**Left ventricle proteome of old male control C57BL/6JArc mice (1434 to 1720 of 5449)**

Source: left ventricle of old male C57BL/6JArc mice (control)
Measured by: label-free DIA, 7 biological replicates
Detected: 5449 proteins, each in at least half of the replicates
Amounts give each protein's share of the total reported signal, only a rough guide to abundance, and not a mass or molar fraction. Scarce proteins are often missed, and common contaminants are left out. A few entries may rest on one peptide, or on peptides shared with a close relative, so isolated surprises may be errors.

Arpc5: 46 ppm; Copa: 46 ppm; Hdlbp: 46 ppm; Gpd2: 46 ppm; Cacna2d1: 46 ppm; Parl: 46 ppm; Flot2: 46 ppm; Prkaa2: 45 ppm; Sacm1l: 45 ppm; Mrpl18: 45 ppm; Cops6: 45 ppm; Rida: 45 ppm; Eif3e: 45 ppm; Qars1: 45 ppm; Msrb3: 45 ppm; Inmt: 45 ppm; Ppm1k: 45 ppm; Por: 45 ppm.
Pdpr: 45 ppm; Pam16: 45 ppm; Pdk4: 45 ppm; Xxylt1: 45 ppm; Synj2bp: 45 ppm; Dnaja4: 45 ppm; Ctsf: 45 ppm; Cpt1a: 45 ppm; Rtcb: 45 ppm; Comtd1: 45 ppm; Eif4g1: 45 ppm; Crk: 45 ppm; Nudt19: 45 ppm; Prelp: 45 ppm; Rnpep: 45 ppm; Isca1: 45 ppm; Eif3d: 44 ppm; Actr1b: 44 ppm.
Clip1: 44 ppm; Clpb: 44 ppm; Cmpk2: 44 ppm; Tpp2: 44 ppm; Gsta3: 44 ppm; Dcakd: 44 ppm; Ddx1: 44 ppm; Golph3l: 44 ppm, seen in 6 of 7; Kars1: 44 ppm; Tom1: 44 ppm; Plaa: 44 ppm; Mpv17: 44 ppm; Pgk2: 44 ppm; Nudc: 43 ppm; Fn1: 43 ppm; Twf2: 43 ppm; Slc7a5: 43 ppm; Mtpn: 43 ppm.
Tomm40l: 43 ppm; Gstt2: 43 ppm; Dctn6: 43 ppm; Hdhd2: 43 ppm; Xirp2: 43 ppm; Mrpl21: 43 ppm; Mrpl13: 42 ppm; Rpl29: 42 ppm; Sec61b: 42 ppm; B2m: 42 ppm; Nt5c2: 42 ppm; Flnb: 42 ppm; Nudt3: 42 ppm; Vars1: 42 ppm; Dad1: 42 ppm; Cul5: 42 ppm; Slc25a31: 42 ppm; Cdc37: 42 ppm.
Nnt: 42 ppm; Plin2: 42 ppm; Gmps: 42 ppm; Cbr2: 42 ppm; Clta: 42 ppm; P04945 (Ig kappa chain V-VI region NQ2-6.1): 42 ppm; Mapk3: 42 ppm; Grb2: 41 ppm; As3mt: 41 ppm; Nono: 41 ppm; Bpnt1: 41 ppm; Naa15: 41 ppm; Lrrc59: 41 ppm; Tmem223: 41 ppm; Psmd12: 41 ppm; Pten: 41 ppm; Ganab: 41 ppm; Trim54: 41 ppm.
Ppp2r5a: 41 ppm; Grsf1: 41 ppm; Etfrf1: 41 ppm; Dnajb4: 41 ppm; Tsg101: 41 ppm; Mrpl2: 41 ppm; Phospho1: 41 ppm; Eif3g: 41 ppm; Mrpl4: 41 ppm; Macroh2a2: 40 ppm; Nagk: 40 ppm; Tmem126b: 40 ppm; Atp6v1e1: 40 ppm; Guk1: 40 ppm; Apeh: 40 ppm; Cryz: 40 ppm; Cpped1: 40 ppm; Mrps14: 40 ppm.
Steap4: 40 ppm; Magoh/Magohb: 40 ppm; Coasy: 40 ppm; Mri1: 40 ppm; Htatip2: 40 ppm; Cavin3: 40 ppm; Mat2a: 40 ppm; Dst: 40 ppm; Mrps34: 40 ppm; Mrps23: 40 ppm; Eif2a: 40 ppm; Cr1l: 40 ppm; Lancl1: 39 ppm; Mix23: 39 ppm; Cdv3: 39 ppm; Kif5b: 39 ppm; Gadd45gip1: 39 ppm; Sco2: 39 ppm.
Hnrnpa1: 39 ppm; Scrn3: 39 ppm; Ylpm1: 39 ppm, seen in 6 of 7; Eif3a: 39 ppm; Abcb10: 39 ppm; Msl1: 39 ppm; Serpina6: 39 ppm; Nit1: 39 ppm; Rala: 39 ppm; Abcd3: 39 ppm; Zfyve19: 39 ppm; Adck1: 39 ppm; Fkbp2: 39 ppm; Aimp1: 39 ppm; Timm29: 39 ppm; Itih4: 39 ppm; Bag6: 39 ppm; Gls: 39 ppm.
Cobll1: 39 ppm; Tmem177: 39 ppm; Eif3c: 39 ppm; Sec23a: 39 ppm; Diablo: 39 ppm; Picalm: 39 ppm; Elavl1: 39 ppm; Mfge8: 39 ppm; Clic5: 38 ppm; Sh3bgrl3: 38 ppm; Sars1: 38 ppm; Ndufaf7: 38 ppm; Ranbp1: 38 ppm; Atp6v1b2: 38 ppm; Blmh: 38 ppm; Slc44a2: 38 ppm; Map2k4: 38 ppm; Srsf7: 38 ppm.
Hars1: 38 ppm; Erp29: 38 ppm; Mrpl48: 38 ppm; Tbcb: 38 ppm; Purb: 38 ppm; Galk1: 38 ppm; Ube3a: 38 ppm; Pfdn2: 38 ppm; Qrsl1: 38 ppm; Fbln5: 38 ppm; Mrpl28: 38 ppm; Ccdc90b: 38 ppm; Pfkfb2: 38 ppm; Rab3a: 38 ppm; Phyhip: 38 ppm; Mtfr1l: 38 ppm; Hmox2: 38 ppm; Ide: 38 ppm.
Armc1: 37 ppm; Mapre3: 37 ppm; Tmx2: 37 ppm; Iars1: 37 ppm; Adprh: 37 ppm; Poldip2: 37 ppm; Egln1: 37 ppm; Tax1bp3: 37 ppm; Pgrmc1: 37 ppm; Lbr: 37 ppm; Msi2: 37 ppm; Eif3b: 37 ppm; Rps28: 37 ppm; Gfer: 37 ppm; Aldh1b1: 37 ppm; Myh1: 37 ppm; Cox15: 37 ppm; Dync1li2: 37 ppm.
Plpp3: 37 ppm; Rap1b: 37 ppm; Hnrnpc: 37 ppm; Cops5: 37 ppm; Lactb2: 37 ppm; Orm1: 37 ppm; Fmnl1: 37 ppm; Cnn1: 37 ppm; Tor1aip1: 37 ppm; Pcyt2: 36 ppm; Septin11: 36 ppm; Abhd10: 36 ppm; Mrpl50: 36 ppm; Afdn: 36 ppm; Copb2: 36 ppm; Hmgb2: 36 ppm; Eng: 36 ppm; Mapk14: 36 ppm.
Tmlhe: 36 ppm; Pxmp4: 36 ppm; Ptcd3: 36 ppm; Mrpl46: 36 ppm; Elmo1: 36 ppm; Pdap1: 36 ppm; Nedd4: 36 ppm; Tiprl: 36 ppm; Matr3: 36 ppm; Dazap1: 36 ppm; Coa7: 36 ppm; Aspn: 36 ppm; Dido1: 36 ppm; Rpl37a: 36 ppm; Mrpl17: 36 ppm; Cops3: 36 ppm; Abhd14b: 36 ppm; Ankrd1: 36 ppm.
Nme3: 35 ppm; Fmo2: 35 ppm; Pnkd: 35 ppm; Tardbp: 35 ppm; Denr: 35 ppm; Rpn2: 35 ppm; Sub1: 35 ppm; Epb41l2: 35 ppm; Ppp5c: 35 ppm; Efhd2: 35 ppm; Myl1: 35 ppm; Txnrd1: 35 ppm; Hras: 35 ppm; Btf3l4: 35 ppm; Trim28: 35 ppm; Eea1: 35 ppm; Psmd5: 35 ppm; Cops2: 35 ppm.
Hsd17b11: 35 ppm; Pdlim4: 35 ppm; Cyrib: 35 ppm; Tmx1: 35 ppm; Aoc3: 35 ppm; Hdhd5: 35 ppm; Mrpl16: 35 ppm; Fetub: 34 ppm; Q8WUR0 (Protein C19orf12 homolog): 34 ppm; Mtdh: 34 ppm; Erlin2: 34 ppm; Rbx1: 34 ppm; Nmt1: 34 ppm; Thbs1: 34 ppm; Copb1: 34 ppm; Nucb1: 34 ppm; Sarnp: 34 ppm; Akap12: 34 ppm.
Stub1: 34 ppm; Abcc9: 34 ppm; Mrpl53: 34 ppm; Hprt1: 34 ppm; Smpx: 34 ppm; Lin7c: 34 ppm; Rabggta: 34 ppm; Ctnnd1: 34 ppm; Hnrnpul2: 34 ppm; Ubxn1: 34 ppm; Mrpl34: 34 ppm; Svil: 34 ppm; Nudt13: 34 ppm; Gsta2: 34 ppm; Ighv1-62-3/Ighv1-72: 33 ppm; Anxa1: 33 ppm; Abce1: 33 ppm.